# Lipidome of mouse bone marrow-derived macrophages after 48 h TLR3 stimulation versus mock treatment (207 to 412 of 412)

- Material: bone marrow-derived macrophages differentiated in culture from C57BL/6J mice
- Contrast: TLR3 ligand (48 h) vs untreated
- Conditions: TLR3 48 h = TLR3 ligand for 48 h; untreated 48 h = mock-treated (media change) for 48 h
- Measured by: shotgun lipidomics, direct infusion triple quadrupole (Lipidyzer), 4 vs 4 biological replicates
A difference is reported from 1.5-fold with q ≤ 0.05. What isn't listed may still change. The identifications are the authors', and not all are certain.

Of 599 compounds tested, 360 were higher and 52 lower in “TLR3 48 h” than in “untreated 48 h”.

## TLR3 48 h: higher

| metabolite | fold change | consistent replicates |
| --- | --- | --- |
| TG 16:1_36:3 | 12x | 4/4 |
| TG 18:1_32:2 | 12x | 4/4 |
| TG 18:2_34:2 | 12x | 4/4 |
| TG 18:1_31:1 | 12x | 4/4 |
| TG 20:1_32:1 | 12x | 4/4 |
| TG 16:1_38:3 | 12x | 4/4 |
| TG 16:0_38:2 | 12x | 4/4 |
| TG 18:0_34:2 | 12x | 4/4 |
| TG 16:0_37:2 | 12x | 4/4 |
| TG 20:4_36:0 | 12x | 4/4 |
| TG 20:0_34:1 | 11x | 4/4 |
| TG 20:1_36:2 | 11x | 4/4 |
| TG 16:0_33:0 | 11x | 4/4 |
| TG 18:0_31:0 | 11x | 4/4 |
| TG 16:0_37:0 | 11x | 4/4 |
| TG 18:0_33:0 | 11x | 4/4 |
| CE 16:1 | 11x | 4/4 |
| TG 22:5_38:5 | 11x | 4/4 |
| TG 18:1_33:0 | 11x | 4/4 |
| TG 18:1_35:0 | 11x | 4/4 |
| TG 16:0_37:1 | 11x | 4/4 |
| TG 18:0_33:1 | 11x | 4/4 |
| TG 20:1_32:0 | 11x | 4/4 |
| TG 16:0_36:7 | 11x | 4/4 |
| TG 18:1_37:2 | 11x | 4/4 |
| CE 24:0 | 11x | 4/4 |
| TG 15:0_34:0 | 11x | 4/4 |
| TG 18:1_33:1 | 11x | 4/4 |
| TG 16:0_38:1 | 11x | 4/4 |
| TG 15:0_36:2 | 11x | 4/4 |
| TG 16:0_32:1 | 11x | 4/4 |
| TG 15:0_34:1 | 11x | 4/4 |
| TG 18:0_32:1 | 11x | 4/4 |
| TG 15:0_36:1 | 10x | 4/4 |
| TG 20:1_34:2 | 10x | 4/4 |
| TG 16:0_32:0 | 10x | 4/4 |
| TG 16:1_40:6 | 10x | 4/4 |
| TG 16:0_36:2 | 10x | 4/4 |
| TG 16:0_35:0 | 10x | 4/4 |
| TG 18:0_36:2 | 10x | 4/4 |
| TG 18:1_32:1 | 10x | 4/4 |
| TG 16:0_34:2 | 10x | 4/4 |
| TG 18:0_32:0 | 10x | 4/4 |
| TG 18:0_38:2 | 10x | 4/4 |
| TG 16:1_30:0 | 9.9x | 4/4 |
| TG 18:1_34:2 | 9.6x | 4/4 |
| TG 20:1_34:1 | 9.6x | 4/4 |
| TG 20:1_36:1 | 9.6x | 4/4 |
| TG 18:1_36:1 | 9.6x | 4/4 |
| TG 18:1_32:0 | 9.6x | 4/4 |
| TG 16:0_35:2 | 9.5x | 4/4 |
| TG 18:1_36:2 | 9.4x | 4/4 |
| TG 18:1_38:2 | 9.3x | 4/4 |
| TG 17:0_34:0 | 9.3x | 4/4 |
| TG 18:1_29:0 | 9.2x | 4/4 |
| TG 16:0_34:1 | 9.1x | 4/4 |
| TG 16:0_36:1 | 9.1x | 4/4 |
| TG 16:0_34:0 | 9.1x | 4/4 |
| TG 18:0_35:1 | 9x | 4/4 |
| TG 20:1_34:0 | 8.9x | 4/4 |
| TG 16:0_36:0 | 8.9x | 4/4 |
| TG 15:0_32:0 | 8.9x | 4/4 |
| TG 18:1_34:1 | 8.7x | 4/4 |
| TG 18:0_34:1 | 8.6x | 4/4 |
| TG 17:0_32:0 | 8.6x | 4/4 |
| TG 18:1_35:1 | 8.4x | 4/4 |
| TG 18:0_36:1 | 8.3x | 4/4 |
| TG 18:1_34:0 | 8.3x | 4/4 |
| TG 18:1_36:0 | 8.3x | 4/4 |
| TG 15:0_32:1 | 8.2x | 4/4 |
| TG 17:0_36:2 | 8.1x | 4/4 |
| TG 18:0_36:0 | 8x | 4/4 |
| DG 20:0_20:0 | 8x | 4/4 |
| TG 18:0_34:0 | 7.9x | 4/4 |
| TG 14:0_31:0 | 7.8x | 4/4 |
| TG 17:0_36:3 | 7.7x | 4/4 |
| TG 16:1_38:2 | 7.6x | 4/4 |
| TG 17:0_34:1 | 7.6x | 4/4 |
| TG 16:1_35:2 | 7.5x | 4/4 |
| TG 16:1_33:1 | 7.4x | 4/4 |
| TG 17:0_36:1 | 7.4x | 4/4 |
| TG 15:0_34:2 | 7.4x | 4/4 |
| TG 16:1_36:2 | 7.2x | 4/4 |
| TG 16:1_36:1 | 7.1x | 4/4 |
| TG 16:1_34:2 | 7.1x | 4/4 |
| TG 16:1_33:0 | 7x | 4/4 |
| TG 16:1_32:0 | 7x | 4/4 |
| TG 16:1_32:1 | 7x | 4/4 |
| TG 16:1_34:1 | 6.9x | 4/4 |
| TG 17:0_32:1 | 6.7x | 4/4 |
| TG 22:5_36:4 | 6.7x | 4/4 |
| TG 17:0_36:4 | 6.6x | 4/4 |
| TG 16:1_35:1 | 6.6x | 4/4 |
| TG 16:1_34:0 | 6.4x | 4/4 |
| TG 18:1_34:6 | 6.3x | 4/4 |
| TG 17:0_34:2 | 6.3x | 4/4 |
| TG 16:0_29:0 | 6x | 4/4 |
| TG 16:1_36:0 | 5.9x | 4/4 |
| TG 14:1_34:1 | 5.9x | 4/4 |
| TG 12:0_34:0 | 5.4x | 4/4 |
| PC 14:0/22:4 | 5.4x | 4/4 |
| TG 16:1_31:0 | 4.9x | 4/4 |
| TG 16:1_36:7 | 4.8x | 4/4 |
| CE 18:3 | 4.6x | 4/4 |
| TG 15:0_30:0 | 4.2x | 4/4 |
| PC 14:0/22:5 | 3.8x | 4/4 |
| PC 16:0/22:4 | 3.7x | 4/4 |
| TG 17:0_30:0 | 3.4x | 4/4 |
| FA 20:5 | 3.2x | 4/4 |
| TG 14:1_36:2 | 3.2x | 4/4 |
| PC 14:0/20:4 | 3.1x | 4/4 |
| TG 18:1_28:1 | 3x | 4/4 |
| Cer 18:1;O2/24:1 | 2.9x | 4/4 |
| PC 18:0/20:0 | 2.9x | 4/4 |
| PC 16:0/22:5 | 2.8x | 4/4 |
| TG 20:4_36:4 | 2.7x | 4/4 |
| Cer 18:0;O2/24:1 | 2.6x | 4/4 |
| TG 18:2_35:2 | 2.5x | 4/4 |
| PC 15:0/20:4 | 2.5x | 4/4 |
| DG 18:0_22:6 | 2.5x | 4/4 |
| PC 20:0/20:4 | 2.5x | 4/4 |
| PC 17:0/20:4 | 2.4x | 4/4 |
| PC 18:0/22:4 | 2.4x | 4/4 |
| PC 14:0/18:2 | 2.4x | 4/4 |
| Hex2Cer 24:1 | 2.4x | 4/4 |
| Cer 18:1;O2/26:1 | 2.3x | 4/4 |
| TG 12:0_24:0 | 2.3x | 2/2 |
| Cer 18:0;O2/22:0 | 2.3x | 4/4 |
| Cer 18:0;O2/24:0 | 2.3x | 4/4 |
| PC 17:0/18:2 | 2.3x | 4/4 |
| TG 12:0_34:1 | 2.3x | 4/4 |
| TG 20:5_36:2 | 2.3x | 4/4 |
| TG 14:1_36:1 | 2.2x | 4/4 |
| TG 18:1_29:1 | 2.2x | 4/4 |
| PC 14:0/20:1 | 2.2x | 4/4 |
| PC 14:0/20:2 | 2.2x | 4/4 |
| PC 16:0/22:6 | 2.2x | 4/4 |
| PC 14:0/20:3 | 2.2x | 4/4 |
| PC 15:0/18:2 | 2.2x | 4/4 |
| PC 18:1/22:4 | 2.2x | 4/4 |
| PE 17:0/22:4 | 2.2x | 4/4 |
| PC 16:0/20:4 | 2.2x | 4/4 |
| PC 16:0/20:1 | 2.2x | 4/4 |
| TG 12:0_32:1 | 2.1x | 4/4 |
| Cer 18:0;O2/16:0 | 2.1x | 4/4 |
| Cer 18:1;O2/22:1 | 2.1x | 4/4 |
| Cer 18:1;O2/24:0 | 2.1x | 4/4 |
| PE 18:0/22:4 | 2.1x | 4/4 |
| PE O-18:0/22:4 | 2.1x | 4/4 |
| PC 16:0/22:1 | 2x | 4/4 |
| Cer 18:1;O2/22:0 | 2x | 4/4 |
| PC 18:0/20:4 | 2x | 4/4 |
| PE 17:0/22:6 | 2x | 4/4 |
| PC 15:0/18:1 | 2x | 4/4 |
| PC 18:0/14:0 | 2x | 4/4 |
| PC 16:0/14:1 | 2x | 4/4 |
| PC 18:0/22:5 | 1.9x | 4/4 |
| Cer 18:1;O2/16:0 | 1.9x | 4/4 |
| PE O-18:0/22:6 | 1.9x | 4/4 |
| PC 18:0/22:6 | 1.9x | 4/4 |
| Hex2Cer 16:0 | 1.9x | 4/4 |
| PE P-18:0/22:6 | 1.9x | 4/4 |
| PC 17:0/18:1 | 1.9x | 4/4 |
| PE 18:0/18:0 | 1.9x | 4/4 |
| HexCer with a 24:1 acyl chain | 1.9x | 4/4 |
| PC 16:0/12:0 | 1.9x | 4/4 |
| PE 17:0/22:5 | 1.9x | 4/4 |
| PE 18:0/22:5 | 1.9x | 4/4 |
| DG 16:0_22:6 | 1.8x | 4/4 |
| PC 18:2/20:1 | 1.8x | 4/4 |
| PE 18:0/22:6 | 1.8x | 4/4 |
| PC 20:0/18:1 | 1.8x | 4/4 |
| DG 16:0_18:0 | 1.8x | 4/4 |
| PC 18:2/22:4 | 1.8x | 4/4 |
| FA 14:1 | 1.8x | 4/4 |
| PC 18:0/18:2 | 1.8x | 4/4 |
| PC 18:1/22:5 | 1.7x | 4/4 |
| DG 16:0_22:5 | 1.7x | 3/3 |
| PE P-18:0/22:4 | 1.7x | 4/4 |
| FA 18:4 | 1.7x | 4/4 |
| PE 18:0/17:0 | 1.7x | 4/4 |
| FA 22:2 | 1.7x | 4/4 |
| PC 14:0/18:1 | 1.7x | 4/4 |
| TG 12:0_36:1 | 1.7x | 4/4 |
| PE O-18:0/22:5 | 1.7x | 4/4 |
| FA 15:0 | 1.7x | 4/4 |
| PC 18:1/20:4 | 1.7x | 4/4 |
| FA 14:0 | 1.6x | 4/4 |
| PC 17:0/20:3 | 1.6x | 4/4 |
| Cer 18:1;O2/18:0 | 1.6x | 4/4 |
| FA 22:1 | 1.6x | 4/4 |
| PC 16:0/18:0 | 1.6x | 4/4 |
| PE 18:0/15:0 | 1.6x | 4/4 |
| PC 16:0/18:2 | 1.6x | 4/4 |
| PE O-18:0/18:0 | 1.6x | 4/4 |
| FA 17:0 | 1.6x | 4/4 |
| PE P-18:0/22:5 | 1.5x | 4/4 |
| PC 16:0/18:1 | 1.5x | 4/4 |
| PE O-18:0/20:4 | 1.5x | 4/4 |
| PE 18:2/22:4 | 1.5x | 4/4 |
| PC 18:2/22:5 | 1.5x | 4/4 |
| PE 16:0/16:0 | 1.5x | 4/4 |
| PE 18:0/14:0 | 1.5x | 4/4 |
| DG 14:0_18:1 | 1.5x | 4/4 |
| PC 18:2/20:4 | 1.5x | 4/4 |
| FA 20:0 | 1.5x | 4/4 |